# COX4I1 – Cytochrome c oxidase subunit 4I1, Chlorocebus sabaeus [A0A0D9S208]

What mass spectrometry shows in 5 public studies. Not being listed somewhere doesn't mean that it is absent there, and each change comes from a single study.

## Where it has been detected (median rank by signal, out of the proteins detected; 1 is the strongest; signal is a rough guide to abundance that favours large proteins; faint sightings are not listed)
- COS-7 cells; no. 280 of 7900 (1 study)
- Vero E6 cells (Chlorocebus sabaeus with Severe acute respiratory syndrome coronavirus 2); no. 810 of 4300 (4 studies, 420 to 2000)
- Vero E6 cells; no. 1600 of 5100 (2 studies, 540 to 2700)